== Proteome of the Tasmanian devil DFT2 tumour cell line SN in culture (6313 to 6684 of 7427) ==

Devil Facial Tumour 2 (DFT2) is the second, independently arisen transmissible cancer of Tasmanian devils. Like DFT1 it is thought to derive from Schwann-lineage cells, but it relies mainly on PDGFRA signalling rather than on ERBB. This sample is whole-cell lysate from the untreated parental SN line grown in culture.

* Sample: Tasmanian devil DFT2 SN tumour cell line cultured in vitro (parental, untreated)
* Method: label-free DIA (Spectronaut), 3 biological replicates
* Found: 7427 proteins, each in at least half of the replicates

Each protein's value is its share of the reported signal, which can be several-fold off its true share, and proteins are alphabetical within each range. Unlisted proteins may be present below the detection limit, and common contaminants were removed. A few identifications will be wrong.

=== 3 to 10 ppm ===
Gene name	Protein name
A0A7N4NJW8	Dynein light chain
A0A7N4NQU5	Grh/CP2 DB domain-containing protein
A0A7N4NSZ9	Centrosomal protein 192
A0A7N4NTV6	Ankyrin repeat domain 54
A0A7N4NTY8	Receptor protein-tyrosine kinase
A0A7N4P086	Peptidase M1 leukotriene A4 hydrolase/aminopeptidase C-terminal domain-containing protein
A0A7N4PH94	TOG domain-containing protein
A0A7N4PHA9	Cullin family profile domain-containing protein
A0A7N4PQV6	AH domain-containing protein
ABCC4	ATP binding cassette subfamily C member 4
ABHD13	Abhydrolase domain containing 13
ABHD3	Abhydrolase domain containing 3, phospholipase
ACAP3	Arf-GAP with coiled-coil, ANK repeat and PH domain-containing protein
ADAM15	ADAM metallopeptidase domain 15
ADAMTS1	Peptidase M12B domain-containing protein
ADCK1	AarF domain containing kinase 1
ADCY6	Adenylate cyclase type 6
AFG1L	AFG1 like ATPase
AFTPH	Aftiphilin
AKAP9	A-kinase anchoring protein 9
ALG6	Alpha-1,3-glucosyltransferase
ALKBH8	Alkylated DNA repair protein alkB homolog 8
AMN1	Antagonist of mitotic exit network 1 homolog
ANKH	ANKH inorganic pyrophosphate transport regulator
ANKRD22	Ankyrin repeat domain 22
ANO1	Anoctamin
APOB	Apolipoprotein B
APOE	Apolipoprotein E
ARG2	Arginase
ARHGAP26	Rho GTPase-activating protein 26
ARHGAP32	Rho GTPase activating protein 32
ARHGEF11	Rho guanine nucleotide exchange factor 11
ARHGEF26	Rho guanine nucleotide exchange factor 26
ARHGEF3	Rho guanine nucleotide exchange factor 3
ARHGEF9	Rho guanine nucleotide exchange factor 9
ARL13B	Uncharacterized protein
ASB6	Ankyrin repeat and SOCS box containing 6
ATF2	Cyclic AMP-dependent transcription factor ATF-2
ATF6	Activating transcription factor 6
ATG2B	Autophagy related 2B
ATP2C1	Calcium-transporting ATPase
BARD1	BRCA1 associated RING domain 1
BAZ2A	Bromodomain adjacent to zinc finger domain 2A
BBS7	Bardet-Biedl syndrome 7 protein homolog
BCL2	Apoptosis regulator Bcl-2
BCL9	BCL9 transcription coactivator
BCLAF3	BCLAF1 and THRAP3 family member 3
BCOR	BCL6 corepressor
BOK	BCL2 family apoptosis regulator BOK
BRD7	Bromodomain containing 7
BRDT	Bromodomain testis associated
BTBD10	BTB domain containing 10
C16orf87	Chromosome 16 open reading frame 87
C18orf25	Chromosome 18 open reading frame 25
C2orf69	Chromosome 2 open reading frame 69
C4H6orf136	Uncharacterized protein
CADPS	Calcium dependent secretion activator
CALCOCO2	Calcium binding and coiled-coil domain 2
CAMKK2	Calcium/calmodulin dependent protein kinase kinase 2
CAPN7	Calpain catalytic domain-containing protein
CASC3	Protein CASC3
CASTOR2	Cytosolic arginine sensor for mTORC1 subunit 2
CBX2	Chromobox 2
CCDC32	Coiled-coil domain containing 32
CCNB2	Cyclin B2
CCT6B	Chaperonin containing TCP1 subunit 6B
CDCA7	Cell division cycle associated 7
CDT1	Chromatin licensing and DNA replication factor 1
CEP41	Centrosomal protein 41
CEP44	Centrosomal protein of 44 kDa
CEP76	Centrosomal protein of 76 kDa
CEP85	Centrosomal protein 85
CHD9	DNA helicase
CHST12	Carbohydrate sulfotransferase
CLCN4	Chloride channel protein
CLEC11A	C-type lectin domain containing 11A
CLMN	Calmin
CLN6	CLN6 transmembrane ER protein
COA8	Cytochrome c oxidase assembly factor 8
COP1	COP1 E3 ubiquitin ligase
COPZ2	Coatomer subunit zeta
CPEB4	Cytoplasmic polyadenylation element binding protein 4
CUEDC2	CUE domain containing 2
CYB5R4	Cytochrome b5 reductase 4
CYTH4	Cytohesin 4
DAAM1	Dishevelled associated activator of morphogenesis 1
DACH1	Dachshund family transcription factor 1
DAP	Death associated protein
DCUN1D3	DCN1-like protein
DCX	Doublecortin
DEPDC7	DEP domain containing 7
DGKE	Diacylglycerol kinase
DHX35	RNA helicase
DIP2C	Disco interacting protein 2 homolog C
DNAJC15	DnaJ heat shock protein family (Hsp40) member C15
DNM1	dynamin GTPase
DOCK11	Dedicator of cytokinesis 11
DOCK4	Dedicator of cytokinesis 4
DSN1	DSN1 component of MIS12 kinetochore complex
DTX3L	E3 ubiquitin-protein ligase
EDNRB	Endothelin receptor type B
EFCAB7	EF-hand calcium binding domain 7
EIF2AK4	non-specific serine/threonine protein kinase
EME1	Essential meiotic structure-specific endonuclease 1
ENG	ZP domain-containing protein
ENTPD5	Ectonucleoside triphosphate diphosphohydrolase 5 (inactive)
EPB41	Protein 4.1
EPB41L4B	FERM domain-containing protein
EPHA2	receptor protein-tyrosine kinase
ETNK1	Ethanolamine kinase 1
EVI5L	Rab-GAP TBC domain-containing protein
EZH1	[histone H3]-lysine(27) N-trimethyltransferase
FAAH	fatty acid amide hydrolase
FAM118A	Family with sequence similarity 118 member A
FAM210B	Family with sequence similarity 210 member B
FAM83D	Family with sequence similarity 83 member D
FANCA	FA complementation group A
FAT1	FAT atypical cadherin 1
FBXO38	F-box protein 38
FBXO4	F-box protein 4
FBXO9	F-box only protein
FGF1	Multifunctional fusion protein
FGFRL1	Fibroblast growth factor receptor like 1
FHIP1B	FHF complex subunit HOOK interacting protein 1B
FHIP2B	FHF complex subunit HOOK interacting protein 2B
FIG4	FIG4 phosphoinositide 5-phosphatase
FRS2	Fibroblast growth factor receptor substrate 2
G3VCT0	Ribosome binding factor A
G3WAL7	Promyelocytic leukemia
G3WHM9	DH domain-containing protein
G3X386	UDENN domain-containing protein
GAS7	Growth arrest specific 7
GINS2	DNA replication complex GINS protein PSF2
GLS2	glutaminase
GLYCTK	Glycerate kinase
GMNN	Geminin DNA replication inhibitor
GNG5	Guanine nucleotide-binding protein subunit gamma
GOLGA1	Golgin A1
GOLM2	Golgi membrane protein 2
GORAB	RAB6-interacting golgin
GPALPP1	GPALPP motifs-containing protein 1
GPCPD1	Glycerophosphocholine phosphodiesterase 1
GPR155	G protein-coupled receptor 155
GTSE1	G2 and S phase-expressed protein 1 N-terminal domain-containing protein
GXYLT1	Glucoside xylosyltransferase 1
GXYLT2	Glucoside xylosyltransferase 2
HELQ	Helicase, POLQ like
HID1	HID1 domain containing
HMGXB4	HMG-box containing 4
IFNGR1	Interferon gamma receptor 1
IFT46	Intraflagellar transport protein 46 homolog
IFT81	IFT81 calponin homology domain-containing protein
IL13RA1	Fibronectin type-III domain-containing protein
ING3	Inhibitor of growth protein
IRF2	Interferon regulatory factor 2
IRS1	Insulin receptor substrate 1
ITGB3	Integrin beta
ITPKB	Kinase
KANK1	Uncharacterized protein
KANSL3	KANL3/Tex30 alpha/beta hydrolase-like domain-containing protein
KAT6A	Histone acetyltransferase
KAT8	Histone acetyltransferase
KBTBD2	Kelch repeat and BTB domain containing 2
KBTBD7	BTB domain-containing protein
KCNAB2	Voltage-gated potassium channel subunit beta-1
KCTD9	Potassium channel tetramerization domain containing 9
KDM5B	[histone H3]-trimethyl-L-lysine(4) demethylase
KLHL30	Kelch like family member 30
KLHL42	Kelch like family member 42
LCOR	Ligand dependent nuclear receptor corepressor
LHPP	Phospholysine phosphohistidine inorganic pyrophosphate phosphatase
LIMD2	LIM domain containing 2
LIN54	Lin-54 DREAM MuvB core complex component
LIN9	Lin-9 DREAM MuvB core complex component
LMBRD2	LMBR1 domain containing 2
LOC100913817	Dehydrogenase/reductase SDR family member 4
LOC100914430	EF-hand domain-containing protein
LOC100919594	NACHT domain-containing protein
LOC100924694	Protein bicaudal D homolog 2-like
LOC100926457	Leucine-rich repeat-containing protein 14
LOC100929612	AP complex mu/sigma subunit domain-containing protein
LOC100930365	Protoheme IX farnesyltransferase, mitochondrial
LOC100934314	RNA helicase
LOC100934456	AIG1-type G domain-containing protein
LOC105750091	Transferrin-like domain-containing protein
LOC116419472	Uncharacterized protein
LOC116420719	Leucine-rich repeat-containing protein 14
LPGAT1	Lysophosphatidylglycerol acyltransferase 1
LRRC42	Leucine-rich repeat-containing protein 42
MAN2A2	Alpha-mannosidase
MAP4K3	Mitogen-activated protein kinase kinase kinase kinase 3
MARF1	Meiosis regulator and mRNA stability factor 1
MDP1	Magnesium dependent phosphatase 1
MED9	Mediator of RNA polymerase II transcription subunit 9
MET	receptor protein-tyrosine kinase
METTL4	Methyltransferase 4, N6-adenosine
MGAT1	Alpha-1,3-mannosyl-glycoprotein 2-beta-N-acetylglucosaminyltransferase
MGRN1	E3 ubiquitin-protein ligase
MIF4GD	MIF4G domain containing
MINDY2	Ubiquitin carboxyl-terminal hydrolase
MITD1	Microtubule interacting and trafficking domain containing 1
MMP11	Peptidase metallopeptidase domain-containing protein
MRM2	Mitochondrial rRNA methyltransferase 2
MRPL10	Large ribosomal subunit protein uL10m
MSANTD7	Myb/SANT DNA binding domain containing 7
MVB12A	Multivesicular body subunit 12A
MYO1B	Myosin IB
NAB1	NGFI-A binding protein 1
NAPRT	Nicotinate phosphoribosyltransferase
NATD1	Protein NATD1
NBEAL1	Neurobeachin like 1
NCBP2AS2	NCBP2 antisense 2 (head to head)
NCKAP5L	NCK associated protein 5 like
NDFIP2	Nedd4 family interacting protein 2
NDST2	[heparan sulfate]-glucosamine N-sulfotransferase
NDUFAF6	NADH:ubiquinone oxidoreductase complex assembly factor 6
NEPRO	Nucleolus and neural progenitor protein-like N-terminal domain-containing protein
NET1	Neuroepithelial cell transforming 1
NFATC2	Nuclear factor of activated T cells 2
NME4	Nucleoside diphosphate kinase
NUDT1	Oxidized purine nucleoside triphosphate hydrolase
OBI1	ORC ubiquitin ligase 1
PALM	Paralemmin
PAM	Peptidylglycine alpha-amidating monooxygenase
PCNX3	Pecanex-like protein
PDRG1	p53 and DNA damage-regulated protein 1
PEX10	Peroxisomal biogenesis factor 10
PHACTR4	Phosphatase and actin regulator 4
PIGL	N-acetylglucosaminylphosphatidylinositol deacetylase
PIK3C2B	Phosphatidylinositol-4-phosphate 3-kinase catalytic subunit type 2 beta
PIK3CD	phosphatidylinositol-4,5-bisphosphate 3-kinase
PIP5K1A	Phosphatidylinositol-4-phosphate 5-kinase type 1 alpha
PKMYT1	Protein kinase, membrane associated tyrosine/threonine 1
PKNOX1	PBX/knotted 1 homeobox 1
PKP1	Plakophilin 1
PLAU	Plasminogen activator, urokinase
PLCE1	Phosphoinositide phospholipase C
PLEKHB2	PH domain-containing protein
PLEKHG3	Pleckstrin homology and RhoGEF domain containing G3
PLPP7	Phospholipid phosphatase 7 (inactive)
PLXNB2	Plexin B2
PM20D1	Peptidase M20 domain containing 1
PMS1	PMS1 homolog 1, mismatch repair system component
PMS2	PMS1 homolog 2, mismatch repair system component
POC5	Centrosomal protein POC5
POLRMT	DNA-directed RNA polymerase
POMT2	Dolichyl-phosphate-mannose--protein mannosyltransferase
POP4	Ribonuclease P protein subunit p29
PPM1L	Protein phosphatase, Mg2+/Mn2+ dependent 1L
PPP1R3G	Protein phosphatase 1 regulatory subunit 3G
PRDM2	PR/SET domain 2
PRRG1	Proline rich and Gla domain 1
PSD4	Pleckstrin and Sec7 domain containing 4
PTK2B	non-specific protein-tyrosine kinase
PTPRG	protein-tyrosine-phosphatase
PXMP4	Peroxisomal membrane protein 4
R3HDM1	R3H domain containing 1
RAB11FIP2	RAB11 family interacting protein 2
RAD54L2	RAD54 like 2
RALGPS2	Ral GEF with PH domain and SH3 binding motif 2
RAP1GAP	RAP1 GTPase activating protein
RAP1GAP2	Rap-GAP domain-containing protein
RASSF3	Ras association domain family member 3
RASSF4	Ras association domain family member 4
RBL2	RB transcriptional corepressor like 2
RC3H2	RING-type E3 ubiquitin transferase
RECQL5	ATP-dependent DNA helicase
RETREG2	Reticulophagy regulator family member 2
RFT1	Protein RFT1 homolog
RIOX2	Bifunctional lysine-specific demethylase and histidyl-hydroxylase
RIPK2	Receptor interacting serine/threonine kinase 2
RNF114	E3 ubiquitin-protein ligase RNF114
RNF146	E3 ubiquitin-protein ligase
RNF41	E3 ubiquitin-protein ligase NRDP1
RPGRIP1L	RPGRIP1 like
RPUSD2	RNA pseudouridine synthase domain containing 2
RPUSD3	RNA pseudouridine synthase D3
RPUSD4	RNA pseudouridine synthase D4
RSPRY1	Ring finger and SPRY domain containing 1
SARAF	Store-operated calcium entry-associated regulatory factor
SC5D	Fatty acid hydroxylase domain-containing protein
SCFD2	Sec1 family domain containing 2
SDHAF4	Succinate dehydrogenase assembly factor 4, mitochondrial
SDK1	Sidekick cell adhesion molecule 1
SERINC3	Serine incorporator 3
SETX	Senataxin
SH3BP5	SH3 domain-binding protein 5
SHB	SH2 domain containing adaptor protein B
SHPRH	SNF2 histone linker PHD RING helicase
SINHCAF	SIN3-HDAC complex associated factor
SIRT1	Sirtuin 1
SLC23A2	Solute carrier family 23 member 2
SLC35A1	Solute carrier family 35 member A1
SLC36A1	Amino acid transporter transmembrane domain-containing protein
SLC37A3	Major facilitator superfamily (MFS) profile domain-containing protein
SLC39A13	Solute carrier family 39 member 13
SLC39A7	Solute carrier family 39 member 7
SLC39A9	Zinc transporter ZIP9
SLC9A3R1	PDZ domain-containing protein
SMUG1	Single-strand-selective monofunctional uracil-DNA glycosylase 1
SNUPN	Snurportin-1
SNX14	Sorting nexin 14
SNX29	Sorting nexin 29
SNX30	Sorting nexin family member 30
SPDL1	Protein Spindly
SPIRE1	Spire type actin nucleation factor 1
SPNS1	Sphingolipid transporter 1 (putative)
STARD3	StAR related lipid transfer domain containing 3
STOML1	Stomatin like 1
STON1	Stonin-1
SYDE1	Synapse defective Rho GTPase homolog 1
SYNJ2	phosphoinositide 5-phosphatase
SYNRG	Synergin gamma
TADA1	Transcriptional adapter 1
TADA2B	Transcriptional adapter
TAF12	Transcription initiation factor TFIID subunit 12
TAF2	Transcription initiation factor TFIID subunit 2
TAF6L	TATA-box binding protein associated factor 6 like
TAOK2	Protein kinase domain-containing protein
TBC1D25	Rab-GAP TBC domain-containing protein
TCF3	Transcription factor 3
TDRD10	RRM domain-containing protein
TGS1	Trimethylguanosine synthase
TMCO6	Transmembrane and coiled-coil domains 6
TMED3	Transmembrane p24 trafficking protein 3
TMEM39B	Transmembrane protein 39B
TMEM45A	Transmembrane protein 45A
TMEM53	Transmembrane protein 53
TMEM59	Transmembrane protein 59
TMEM69	Transmembrane protein 69
TMEM87B	Transmembrane protein 87B
TMF1	TATA element modulatory factor 1
TPCN2	Two pore segment channel 2
TRIM3	RING-type E3 ubiquitin transferase
TRNAU1AP	tRNA selenocysteine 1-associated protein 1
TRPC4AP	Transient receptor potential cation channel subfamily C member 4 associated protein
TRPM7	non-specific serine/threonine protein kinase
TRUB2	TruB pseudouridine synthase family member 2
TSR3	18S rRNA aminocarboxypropyltransferase
TTC3	RING-type E3 ubiquitin transferase
TTF1	Myb-like domain-containing protein
TTF2	Transcription termination factor 2
UEVLD	UEV domain-containing protein
UVRAG	UV radiation resistance associated
UVSSA	UV-stimulated scaffold protein A
VANGL1	Vang-like protein
VGLL4	Vestigial like family member 4
WDR20	WD repeat domain 20
WDR59	WD repeat domain 59
WDR81	WD repeat domain 81
WDR90	WD repeat domain 90
WFS1	Wolframin ER transmembrane glycoprotein
WIPF3	WH2 domain-containing protein
WRAP53	WD repeat containing antisense to TP53
XPA	XPA, DNA damage recognition and repair factor
XXYLT1	Xyloside xylosyltransferase 1
ZBTB33	Zinc finger and BTB domain containing 33
ZBTB38	Zinc finger and BTB domain containing 38
ZC3H12C	Zinc finger CCCH-type containing 12C
ZC3H6	Zinc finger CCCH-type containing 6
ZCRB1	Zinc finger CCHC-type and RNA-binding motif-containing protein 1
ZFAND3	Zinc finger AN1-type containing 3
ZFC3H1	Putative zinc-finger domain-containing protein
ZFYVE26	Zinc finger FYVE domain-containing protein 26
ZNF280D	Zinc finger protein 280D
ZNF318	Zinc finger protein 318
ZNF446	Zinc finger protein 446
ZNF668	Zinc finger protein 668
ZNF672	C2H2-type domain-containing protein
ZNF687	Zinc finger protein 687
ZYG11B	Zyg-11 family member B, cell cycle regulator
ZZEF1	Zinc finger ZZ-type and EF-hand domain containing 1